# AMBRA1-FLAG interaction partners in untreated human CHLA-266 atypical teratoid rhabdoid tumor cells

CHLA-266 cells, an atypical teratoid rhabdoid tumour line, expressed FLAG-tagged AMBRA1 or the FLAG tag alone, and anti-FLAG pull-downs were compared. AMBRA1 is a substrate adaptor of the CRL4 ubiquitin ligase, built around CUL4, DDB1 and RBX1.

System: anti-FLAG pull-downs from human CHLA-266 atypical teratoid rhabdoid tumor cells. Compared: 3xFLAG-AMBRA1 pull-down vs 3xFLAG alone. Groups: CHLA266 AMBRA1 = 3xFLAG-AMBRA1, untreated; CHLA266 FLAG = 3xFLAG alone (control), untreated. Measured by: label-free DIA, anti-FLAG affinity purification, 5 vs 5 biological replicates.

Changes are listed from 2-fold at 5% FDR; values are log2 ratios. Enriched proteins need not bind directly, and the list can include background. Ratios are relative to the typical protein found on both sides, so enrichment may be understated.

Of 2179 proteins tested, 67 were enriched.

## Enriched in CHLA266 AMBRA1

| symbol | protein name | log2 fold change | consistent replicates |
| --- | --- | --- | --- |
| AMBRA1 | Activating molecule in BECN1-regulated autophagy protein 1 | +8.5 | 5/5 |
| DDB1 | DNA damage-binding protein 1 | +5.2 | 5/5 |
| HSPD1 | 60 kDa heat shock protein, mitochondrial | +4.8 | 5/5 |
| CUL4A | Cullin-4A | +4.7 | 5/5 |
| BAG2 | BAG family molecular chaperone regulator 2 | +3.6 | 5/5 |
| PGPEP1 | Pyroglutamyl-peptidase 1 | +3.3 | 5/5 |
| PRPSAP2 | Phosphoribosyl pyrophosphate synthase-associated protein 2 | +2.9 | 4/4 |
| FAM83H | Protein FAM83H | +2.9 | 5/5 |
| ELOB | Elongin-B | +2.8 | 5/5 |
| PEPD | Xaa-Pro dipeptidase | +2.5 | 4/4 |
| SEC16A | Protein transport protein Sec16A | +2.1 | 5/5 |
| DYNLL2 | Dynein light chain 2, cytoplasmic | +2.1 | 5/5 |
| BCAS3 | BCAS3 microtubule associated cell migration factor | +1.9 | 5/5 |
| GDF15 | Growth/differentiation factor 15 | +1.9 | 5/5 |
| RBX1 | E3 ubiquitin-protein ligase RBX1 | +1.9 | 5/5 |
| LSG1 | Large subunit GTPase 1 homolog | +1.8 | 3/3 |
| INF2 | Inverted formin-2 | +1.7 | 3/3 |
| PRDX6 | Peroxiredoxin-6 | +1.7 | 5/5 |
| HUWE1 | E3 ubiquitin-protein ligase HUWE1 | +1.6 | 5/5 |
| DDRGK1 | DDRGK domain-containing protein 1 | +1.5 | 3/3 |
| PMPCB | Mitochondrial-processing peptidase subunit beta | +1.5 | 3/3 |
| VIM | Vimentin | +1.5 | 5/5 |
| UBE2K | Ubiquitin-conjugating enzyme E2 K | +1.4 | 2/2 |
| HMGN2 | Non-histone chromosomal protein HMG-17 | +1.4 | 5/5 |
| SDCBP | Syntenin-1 | +1.4 | 3/3 |
| NES | Nestin | +1.4 | 5/5 |
| DNAJA3 | DnaJ homolog subfamily A member 3, mitochondrial | +1.4 | 5/5 |
| COPS3 | COP9 signalosome complex subunit 3 | +1.4 | 5/5 |
| DYNLL1/DYNLL2 | Dynein light chain 1, cytoplasmic | +1.4 | 5/5 |
| CSNK1E | Casein kinase I isoform epsilon | +1.4 | 5/5 |
| PFKFB2 | 6-phosphofructo-2-kinase/fructose-2,6-bisphosphatase 2 | +1.3 | 5/5 |
| PBXIP1 | Pre-B-cell leukemia transcription factor-interacting protein 1 | +1.3 | 4/4 |
| HSPA8 | Heat shock cognate 71 kDa protein | +1.3 | 5/5 |
| CSNK1A1 | Casein kinase I isoform alpha | +1.3 | 5/5 |
| HSPA13 | Heat shock 70 kDa protein 13 | +1.3 | 5/5 |
| TRMT10C | tRNA methyltransferase 10 homolog C | +1.2 | 5/5 |
| SEC13 | Protein SEC13 homolog | +1.2 | 5/5 |
| AIFM1 | Apoptosis-inducing factor 1, mitochondrial | +1.2 | 5/5 |
| MCCC2 | Methylcrotonoyl-CoA carboxylase beta chain, mitochondrial | +1.2 | 2/2 |
| TCHH | Trichohyalin | +1.2 | 5/5 |
| KANK2 | KN motif and ankyrin repeat domain-containing protein 2 | +1.2 | 5/5 |
| PSMD4 | 26S proteasome non-ATPase regulatory subunit 4 | +1.2 | 5/5 |
| ERLIN2 | Erlin-2 | +1.1 | 5/5 |
| RHOT1 | Mitochondrial Rho GTPase 1 | +1.1 | 5/5 |
| PIPSL/PSMD4 | Putative PIP5K1A and PSMD4-like protein | +1.1 | 5/5 |
| SLC25A13 | Electrogenic aspartate/glutamate antiporter SLC25A13, mitochondrial | +1.1 | 5/5 |
| INA | Alpha-internexin | +1.1 | 4/4 |
| CLINT1 | Clathrin interactor 1 | +1.1 | 5/5 |
| ARFGEF2 | Brefeldin A-inhibited guanine nucleotide-exchange protein 2 | +1.1 | 3/3 |
| SON | Protein SON | +1.1 | 5/5 |
| DCAF7 | DDB1- and CUL4-associated factor 7 | +1.1 | 5/5 |
| WASHC2A | WASH complex subunit 2A | +1.1 | 5/5 |
| DNAJB12 | DnaJ homolog subfamily B member 12 | +1.1 | 5/5 |
| TPP1 | Tripeptidyl-peptidase 1 | +1.1 | 5/5 |
| PURA | Transcriptional activator protein Pur-alpha | +1.0 | 5/5 |
| PRPH | Peripherin | +1.0 | 5/5 |
| COL26A1 | Collagen alpha-1(XXVI) chain | +1.0 | 5/5 |
| CAD | Multifunctional protein CAD | +1.0 | 5/5 |
| SNX6 | Sorting nexin-6 | +1.0 | 5/5 |

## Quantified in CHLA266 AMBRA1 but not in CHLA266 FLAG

| gene | name | replicates detected |
| --- | --- | --- |
| DDA1 | DET1- and DDB1-associated protein 1 | 5/5 |
| STUB1 | E3 ubiquitin-protein ligase CHIP | 5/5 |
| PITPNM1 | Membrane-associated phosphatidylinositol transfer protein 1 | 5/5 |
| TUBA8 | Tubulin alpha-8 chain | 4/5 |
| SPNS1 | Protein spinster homolog 1 | 5/5 |
| SBF1 | Myotubularin-related protein 5 | 4/5 |
| HECTD3 | E3 ubiquitin-protein ligase HECTD3 | 5/5 |
| MT-ATP8 | ATP synthase F(0) complex subunit 8 | 4/5 |

DDB1, CUL4A and RBX1 are enriched and DDA1 was detected only with AMBRA1, so the CRL4 complex co-purifies with the bait. Enrichment of intermediate filaments (vimentin, nestin) and mitochondrial chaperones may reflect nonspecific binding.